EXO84C – Exocyst complex component EXO84C in Arabidopsis thaliana [Q9SY60]

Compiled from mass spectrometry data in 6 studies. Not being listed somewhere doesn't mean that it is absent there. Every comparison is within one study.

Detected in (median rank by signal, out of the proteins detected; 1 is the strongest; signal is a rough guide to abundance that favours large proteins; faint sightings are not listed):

• root: no. 2600 of 6100 (2 studies, 660 to 4600)
• seedling: no. 3500 of 6800 (1 study)
• seed: no. 3800 of 7800 (1 study)
• whole plant: no. 7000 of 10000 (1 study)

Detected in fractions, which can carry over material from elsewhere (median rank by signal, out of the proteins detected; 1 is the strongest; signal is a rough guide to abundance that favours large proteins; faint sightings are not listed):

• seed, polysomes: no. 690 of 5300 (1 study)